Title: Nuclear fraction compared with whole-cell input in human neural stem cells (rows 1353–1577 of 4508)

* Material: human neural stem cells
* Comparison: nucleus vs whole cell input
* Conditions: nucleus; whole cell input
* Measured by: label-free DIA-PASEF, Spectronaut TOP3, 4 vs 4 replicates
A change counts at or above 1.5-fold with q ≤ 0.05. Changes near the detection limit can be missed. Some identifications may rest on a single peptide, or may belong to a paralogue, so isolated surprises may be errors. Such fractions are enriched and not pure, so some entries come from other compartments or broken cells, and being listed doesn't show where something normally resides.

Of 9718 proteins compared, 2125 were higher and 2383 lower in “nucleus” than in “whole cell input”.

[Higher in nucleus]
MYO18A (Unconventional myosin-XVIIIa): 3.2-fold, 4/4 agree; SPIN4 (Spindlin-4): 3.2-fold, 4/4 agree; NBN (Nibrin): 3.1-fold, 4/4 agree; FAAP24 (Fanconi anemia core complex-associated protein 24): 3.1-fold, 4/4 agree; RBM15B (Putative RNA-binding protein 15B): 3.1-fold, 4/4 agree; MBD4 (Methyl-CpG-binding domain protein 4): 3.1-fold, 4/4 agree; NOC4L (Nucleolar complex protein 4 homolog): 3.1-fold, 4/4 agree; AGRN (Agrin): 3.1-fold, 4/4 agree; BRCA2 (Breast cancer type 2 susceptibility protein): 3.1-fold, 4/4 agree; FSBP (Fibrinogen silencer-binding protein): 3.1-fold, 4/4 agree; THOC6 (THO complex subunit 6): 3.1-fold, 4/4 agree; NR2C1 (Nuclear receptor subfamily 2 group C member 1): 3.1-fold, 4/4 agree; KAT8 (Histone acetyltransferase KAT8): 3.1-fold, 4/4 agree; PAXBP1 (PAX3- and PAX7-binding protein 1): 3.1-fold, 4/4 agree; PBX1 (Pre-B-cell leukemia transcription factor 1): 3.1-fold, 4/4 agree; RBM39 (RNA-binding protein 39): 3.1-fold, 4/4 agree; PRPF19 (Pre-mRNA-processing factor 19): 3.1-fold, 4/4 agree; RFX3 (Transcription factor RFX3): 3.1-fold, 4/4 agree; ZBTB34 (Zinc finger and BTB domain-containing protein 34): 3.1-fold, 4/4 agree; ANAPC10 (Anaphase-promoting complex subunit 10): 3.1-fold, 4/4 agree; ELAVL3 (ELAV-like protein 3): 3.1-fold, 4/4 agree; MPRIP (Myosin phosphatase Rho-interacting protein): 3.1-fold, 4/4 agree; CDK11B (Cyclin-dependent kinase 11B): 3.1-fold, 4/4 agree; GLI2 (Zinc finger protein GLI2): 3.1-fold, 4/4 agree; MATR3 (Matrin-3): 3.1-fold, 4/4 agree.
ANAPC1 (Anaphase-promoting complex subunit 1): 3.1-fold, 4/4 agree; PKNOX2 (Homeobox protein PKNOX2): 3.1-fold, 4/4 agree; ZC3H18 (Zinc finger CCCH domain-containing protein 18): 3.1-fold, 4/4 agree; SOX11 (Transcription factor SOX-11): 3.1-fold, 4/4 agree; PRDM11 (PR domain-containing protein 11): 3.1-fold, 4/4 agree; RPF1 (Ribosome production factor 1): 3.1-fold, 4/4 agree; EED (Polycomb protein EED): 3.1-fold, 4/4 agree; PHF3 (PHD finger protein 3): 3.1-fold, 4/4 agree; NSMCE3 (Non-structural maintenance of chromosomes element 3 homolog): 3.1-fold, 4/4 agree; ZNF24 (Zinc finger protein 24): 3.1-fold, 4/4 agree; NAT10 (RNA cytidine acetyltransferase): 3.1-fold, 4/4 agree; RFLNB (Refilin-B): 3.1-fold, 4/4 agree; PAK1IP1 (p21-activated protein kinase-interacting protein 1): 3.1-fold, 4/4 agree; RCC2 (Protein RCC2): 3.1-fold, 4/4 agree; CPSF6 (Cleavage and polyadenylation specificity factor subunit 6): 3.1-fold, 4/4 agree; TCF7L1 (Transcription factor 7-like 1): 3.1-fold, 4/4 agree; SMC3 (Structural maintenance of chromosomes protein 3): 3.1-fold, 4/4 agree; TEAD2 (Transcriptional enhancer factor TEF-4): 3.1-fold, 4/4 agree; ZNF131 (Zinc finger protein 131): 3.1-fold, 4/4 agree; ANKRD11 (Ankyrin repeat domain-containing protein 11): 3.1-fold, 4/4 agree; BRD7 (Bromodomain-containing protein 7): 3.1-fold, 4/4 agree; MECR (Enoyl-[acyl-carrier-protein] reductase, mitochondrial): 3.1-fold, 4/4 agree; NUDT21 (Cleavage and polyadenylation specificity factor subunit 5): 3-fold, 4/4 agree; HCFC2 (Host cell factor 2): 3-fold, 4/4 agree; NONO (Non-POU domain-containing octamer-binding protein): 3-fold, 4/4 agree.
BUD31 (Protein BUD31 homolog): 3-fold, 4/4 agree; RFXANK (DNA-binding protein RFXANK): 3-fold, 4/4 agree; EZH2 (Histone-lysine N-methyltransferase EZH2): 3-fold, 4/4 agree; TEAD1 (Transcriptional enhancer factor TEF-1): 3-fold, 4/4 agree; E2F6 (Transcription factor E2F6): 3-fold, 4/4 agree; RAD54L (DNA repair and recombination protein RAD54-like): 3-fold, 4/4 agree; ESS2 (Splicing factor ESS-2 homolog): 3-fold, 4/4 agree; ING3 (Inhibitor of growth protein 3): 3-fold, 4/4 agree; LUZP1 (Leucine zipper protein 1): 3-fold, 4/4 agree; GPATCH1 (G patch domain-containing protein 1): 3-fold, 4/4 agree; MICALL2 (MICAL-like protein 2): 3-fold, 4/4 agree; ZCCHC9 (Zinc finger CCHC domain-containing protein 9): 3-fold, 4/4 agree; NEMP2 (Nuclear envelope integral membrane protein 2): 3-fold, 4/4 agree; MYPOP (Myb-related transcription factor, partner of profilin): 3-fold, 4/4 agree; NLK (Serine/threonine-protein kinase NLK): 3-fold, 2/2 agree; KDM4D (Lysine-specific demethylase 4D): 3-fold, 4/4 agree; USP49 (Ubiquitin carboxyl-terminal hydrolase 49): 3-fold, 4/4 agree; DBN1 (Drebrin): 3-fold, 4/4 agree; ANAPC7 (Anaphase-promoting complex subunit 7): 3-fold, 4/4 agree; CKAP5 (Cytoskeleton-associated protein 5): 3-fold, 4/4 agree; NRF1 (Nuclear respiratory factor 1): 3-fold, 4/4 agree; CHAMP1 (Chromosome alignment-maintaining phosphoprotein 1): 3-fold, 4/4 agree; LIN9 (Protein lin-9 homolog): 3-fold, 4/4 agree; PABPN1 (Polyadenylate-binding protein 2): 3-fold, 4/4 agree; ZMYM4 (Zinc finger MYM-type protein 4): 3-fold, 4/4 agree.
RBFOX2 (RNA binding protein fox-1 homolog 2): 3-fold, 4/4 agree; CUTC (Copper homeostasis protein cutC homolog): 3-fold, 4/4 agree; TCERG1 (Transcription elongation regulator 1): 3-fold, 4/4 agree; DPF1 (Zinc finger protein neuro-d4): 3-fold, 4/4 agree; THOC5 (THO complex subunit 5): 3-fold, 4/4 agree; PCBP3 (Poly(rC)-binding protein 3): 3-fold, 4/4 agree; NHEJ1 (Non-homologous end-joining factor 1): 3-fold, 4/4 agree; NCOA6 (Nuclear receptor coactivator 6): 3-fold, 4/4 agree; MORC2 (ATPase MORC2): 3-fold, 4/4 agree; LCORL (Ligand-dependent nuclear receptor corepressor-like protein): 3-fold, 4/4 agree; SMARCC2 (SWI/SNF complex subunit SMARCC2): 3-fold, 4/4 agree; CHD3 (Chromodomain-helicase-DNA-binding protein 3): 3-fold, 4/4 agree; KDM1A (Lysine-specific histone demethylase 1A): 3-fold, 4/4 agree; TADA2B (Transcriptional adapter 2-beta): 2.9-fold, 4/4 agree; PELP1 (Proline-, glutamic acid- and leucine-rich protein 1): 2.9-fold, 4/4 agree; SMPD4 (Sphingomyelin phosphodiesterase 4): 2.9-fold, 4/4 agree; CDKN1A (Cyclin-dependent kinase inhibitor 1): 2.9-fold, 4/4 agree; PPP1R10 (Serine/threonine-protein phosphatase 1 regulatory subunit 10): 2.9-fold, 4/4 agree; RPF2 (Ribosome production factor 2 homolog): 2.9-fold, 4/4 agree; SF3B5 (Splicing factor 3B subunit 5): 2.9-fold, 4/4 agree; EIF2AK2 (Interferon-induced, double-stranded RNA-activated protein kinase): 2.9-fold, 4/4 agree; MYLK (Myosin light chain kinase, smooth muscle): 2.9-fold, 4/4 agree; AATF (Protein AATF): 2.9-fold, 4/4 agree; THOC7 (THO complex subunit 7): 2.9-fold, 4/4 agree; SSPOP (SCO-spondin): 2.9-fold, 2/2 agree.
ZC3H14 (Zinc finger CCCH domain-containing protein 14): 2.9-fold, 4/4 agree; SORBS2 (Sorbin and SH3 domain-containing protein 2): 2.9-fold, 4/4 agree; CEBPG (CCAAT/enhancer-binding protein gamma): 2.9-fold, 4/4 agree; SNRNP40 (U5 small nuclear ribonucleoprotein 40 kDa protein): 2.9-fold, 4/4 agree; TAOK3 (Serine/threonine-protein kinase TAO3): 2.9-fold, 4/4 agree; ZNF839 (Zinc finger protein 839): 2.9-fold, 4/4 agree; ZNF638 (Zinc finger protein 638): 2.9-fold, 4/4 agree; EHMT1 (Histone-lysine N-methyltransferase EHMT1): 2.9-fold, 4/4 agree; CAAP1 (Caspase activity and apoptosis inhibitor 1): 2.9-fold, 4/4 agree; PINX1 (PIN2/TERF1-interacting telomerase inhibitor 1): 2.9-fold, 4/4 agree; XRCC6 (X-ray repair cross-complementing protein 6): 2.9-fold, 4/4 agree; INTS12 (Integrator complex subunit 12): 2.9-fold, 4/4 agree.

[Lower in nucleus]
ENO3 (Beta-enolase): 2.9-fold, 4/4 agree; NAXE (NAD(P)H-hydrate epimerase): 2.9-fold, 4/4 agree; BLVRA (Biliverdin reductase A): 2.9-fold, 4/4 agree; TSEN2 (tRNA-splicing endonuclease subunit Sen2): 2.9-fold, 4/4 agree; GNPDA2 (Glucosamine-6-phosphate deaminase 2): 2.9-fold, 4/4 agree; TRMT1 (tRNA (guanine(26)-N(2))-dimethyltransferase): 2.9-fold, 4/4 agree; CTU2 (Cytoplasmic tRNA 2-thiolation protein 2): 2.9-fold, 2/2 agree; SPRYD4 (SPRY domain-containing protein 4): 2.9-fold, 4/4 agree; PPM1G (Protein phosphatase 1G): 2.9-fold, 4/4 agree; KATNAL2 (Katanin p60 ATPase-containing subunit A-like 2): 2.9-fold, 4/4 agree; METTL1 (tRNA (guanine-N(7)-)-methyltransferase): 2.9-fold, 4/4 agree; CASP6 (Caspase-6): 2.9-fold, 4/4 agree; RABGGTB (Geranylgeranyl transferase type-2 subunit beta): 2.9-fold, 4/4 agree; UBE2Q1 (Ubiquitin-conjugating enzyme E2 Q1): 2.9-fold, 4/4 agree; CEP112 (Centrosomal protein of 112 kDa): 2.9-fold, 4/4 agree; GFPT2 (Glutamine--fructose-6-phosphate aminotransferase [isomerizing] 2): 2.9-fold, 4/4 agree; EXOC6 (Exocyst complex component 6): 2.9-fold, 4/4 agree; SMS (Spermine synthase): 2.9-fold, 4/4 agree; WNK1 (Serine/threonine-protein kinase WNK1): 2.9-fold, 4/4 agree; CHUK (Inhibitor of nuclear factor kappa-B kinase subunit alpha): 2.9-fold, 4/4 agree; HSPE1 (10 kDa heat shock protein, mitochondrial): 2.9-fold, 4/4 agree; HERC1 (Probable E3 ubiquitin-protein ligase HERC1): 2.9-fold, 4/4 agree; DRG2 (Developmentally-regulated GTP-binding protein 2): 2.9-fold, 4/4 agree; TIGAR (Fructose-2,6-bisphosphatase TIGAR): 2.9-fold, 4/4 agree; HLCS (Biotin--protein ligase): 2.9-fold, 4/4 agree; PGD (6-phosphogluconate dehydrogenase, decarboxylating): 2.9-fold, 4/4 agree; UBE2D1 (Ubiquitin-conjugating enzyme E2 D1): 2.9-fold, 3/3 agree; FTO (Alpha-ketoglutarate-dependent dioxygenase FTO): 2.9-fold, 4/4 agree; TSN (Translin): 2.9-fold, 4/4 agree; LYPLAL1 (Lysophospholipase-like protein 1): 2.9-fold, 4/4 agree.
CS (Citrate synthase, mitochondrial): 2.9-fold, 4/4 agree; PSMD3 (26S proteasome non-ATPase regulatory subunit 3): 2.9-fold, 4/4 agree; VBP1 (Prefoldin subunit 3): 2.9-fold, 4/4 agree; NUDT11 (Diphosphoinositol polyphosphate phosphohydrolase 3-beta): 2.9-fold, 4/4 agree; CBFB (Core-binding factor subunit beta): 2.8-fold, 4/4 agree; STAT5B (Signal transducer and activator of transcription 5B): 2.8-fold, 4/4 agree; RRN3 (RNA polymerase I-specific transcription initiation factor RRN3): 2.8-fold, 4/4 agree; DTNBP1 (Dysbindin): 2.8-fold, 4/4 agree; AKR1A1 (Aldo-keto reductase family 1 member A1): 2.8-fold, 4/4 agree; PHYHIPL (Phytanoyl-CoA hydroxylase-interacting protein-like): 2.8-fold, 4/4 agree; RGL2 (Ral guanine nucleotide dissociation stimulator-like 2): 2.8-fold, 4/4 agree; PRKCA (Protein kinase C alpha type): 2.8-fold, 4/4 agree; PGLS (6-phosphogluconolactonase): 2.8-fold, 4/4 agree; NT5C3B (7-methylguanosine phosphate-specific 5'-nucleotidase): 2.8-fold, 3/3 agree; PGAM1 (Phosphoglycerate mutase 1): 2.8-fold, 4/4 agree; IMPA2 (Inositol monophosphatase 2): 2.8-fold, 4/4 agree; PARK7 (Parkinson disease protein 7): 2.8-fold, 4/4 agree; MTPN (Myotrophin): 2.8-fold, 4/4 agree; QTRT2 (Queuine tRNA-ribosyltransferase accessory subunit 2): 2.8-fold, 4/4 agree; GOT2 (Aspartate aminotransferase, mitochondrial): 2.8-fold, 4/4 agree; SCYL3 (Protein-associating with the carboxyl-terminal domain of ezrin): 2.8-fold, 4/4 agree; MAP3K4 (Mitogen-activated protein kinase kinase kinase 4): 2.8-fold, 4/4 agree; THNSL1 (Threonine synthase-like 1): 2.8-fold, 4/4 agree; PCYT2 (Ethanolamine-phosphate cytidylyltransferase): 2.8-fold, 4/4 agree; PNP (Purine nucleoside phosphorylase): 2.8-fold, 4/4 agree; ANXA3 (Annexin A3): 2.8-fold, 4/4 agree; ANP32A (Acidic leucine-rich nuclear phosphoprotein 32 family member A): 2.8-fold, 4/4 agree; USP9X (Ubiquitin carboxyl-terminal hydrolase 9X): 2.8-fold, 4/4 agree; TLE4 (Transducin-like enhancer protein 4): 2.8-fold, 4/4 agree; VPS29 (Vacuolar protein sorting-associated protein 29): 2.8-fold, 4/4 agree.
LTN1 (E3 ubiquitin-protein ligase listerin): 2.8-fold, 4/4 agree; IMPDH2 (Inosine-5'-monophosphate dehydrogenase 2): 2.8-fold, 4/4 agree; ENO1 (Alpha-enolase): 2.8-fold, 4/4 agree; RBP1 (Retinol-binding protein 1): 2.8-fold, 4/4 agree; PLBD2 (Putative phospholipase B-like 2): 2.8-fold, 4/4 agree; GLO1 (Lactoylglutathione lyase): 2.8-fold, 4/4 agree; ARIH2 (E3 ubiquitin-protein ligase ARIH2): 2.8-fold, 4/4 agree; PITPNA (Phosphatidylinositol transfer protein alpha isoform): 2.8-fold, 4/4 agree; ACAD8 (Isobutyryl-CoA dehydrogenase, mitochondrial): 2.8-fold, 4/4 agree; TTC1 (Tetratricopeptide repeat protein 1): 2.8-fold, 4/4 agree; VPS28 (Vacuolar protein sorting-associated protein 28 homolog): 2.8-fold, 4/4 agree; RPS6KA3 (Ribosomal protein S6 kinase alpha-3): 2.8-fold, 4/4 agree; GALNS (N-acetylgalactosamine-6-sulfatase): 2.8-fold, 4/4 agree; YARS1 (Tyrosine--tRNA ligase, cytoplasmic): 2.8-fold, 4/4 agree; UBE2K (Ubiquitin-conjugating enzyme E2 K): 2.8-fold, 4/4 agree; PPME1 (Protein phosphatase methylesterase 1): 2.8-fold, 4/4 agree; CIAO1 (Probable cytosolic iron-sulfur protein assembly protein CIAO1): 2.8-fold, 4/4 agree; HAT1 (Histone acetyltransferase type B catalytic subunit): 2.8-fold, 4/4 agree; RAPGEF6 (Rap guanine nucleotide exchange factor 6): 2.8-fold, 4/4 agree; ERO1A (ERO1-like protein alpha): 2.8-fold, 4/4 agree; RILPL1 (RILP-like protein 1): 2.8-fold, 4/4 agree; JPT1 (Jupiter microtubule associated homolog 1): 2.8-fold, 4/4 agree; TTL (Tubulin--tyrosine ligase): 2.8-fold, 3/3 agree; NADK2 (NAD kinase 2, mitochondrial): 2.8-fold, 4/4 agree; HAGH (Hydroxyacylglutathione hydrolase, mitochondrial): 2.8-fold, 4/4 agree; SNAPIN (SNARE-associated protein Snapin): 2.8-fold, 4/4 agree; COMMD5 (COMM domain-containing protein 5): 2.8-fold, 4/4 agree; PSMD1 (26S proteasome non-ATPase regulatory subunit 1): 2.8-fold, 4/4 agree; PLIN3 (Perilipin-3): 2.8-fold, 4/4 agree; INPP5B (Type II inositol 1,4,5-trisphosphate 5-phosphatase): 2.8-fold, 4/4 agree.
PSMC6 (26S proteasome regulatory subunit 10B): 2.8-fold, 4/4 agree; EIF3G (Eukaryotic translation initiation factor 3 subunit G): 2.8-fold, 4/4 agree; CTH (Cystathionine gamma-lyase): 2.8-fold, 4/4 agree; NSUN2 (RNA cytosine C(5)-methyltransferase NSUN2): 2.8-fold, 4/4 agree; TUBB2B (Tubulin beta-2B chain): 2.8-fold, 4/4 agree; AMPD2 (AMP deaminase 2): 2.8-fold, 4/4 agree; MALT1 (Mucosa-associated lymphoid tissue lymphoma translocation protein 1): 2.8-fold, 4/4 agree; PHGDH (D-3-phosphoglycerate dehydrogenase): 2.8-fold, 4/4 agree; PFDN6 (Prefoldin subunit 6): 2.8-fold, 4/4 agree; DYNC1LI1 (Cytoplasmic dynein 1 light intermediate chain 1): 2.8-fold, 4/4 agree; RHEB (GTP-binding protein Rheb): 2.8-fold, 4/4 agree; ARCN1 (Coatomer subunit delta): 2.8-fold, 4/4 agree; BPHL (Serine hydrolase BPHL): 2.8-fold, 4/4 agree; ELP1 (Elongator complex protein 1): 2.8-fold, 4/4 agree; DCTN1 (Dynactin subunit 1): 2.8-fold, 4/4 agree; SPARC (SPARC): 2.8-fold, 4/4 agree; BLM (RecQ-like DNA helicase BLM): 2.8-fold, 4/4 agree; S100A13 (Protein S100-A13): 2.8-fold, 4/4 agree; MLST8 (Target of rapamycin complex subunit LST8): 2.8-fold, 4/4 agree; LETM2 (LETM1 domain-containing protein LETM2, mitochondrial): 2.8-fold, 2/2 agree; COASY (Bifunctional coenzyme A synthase): 2.8-fold, 4/4 agree; CASP3 (Caspase-3): 2.8-fold, 4/4 agree; PPP5C (Serine/threonine-protein phosphatase 5): 2.8-fold, 4/4 agree.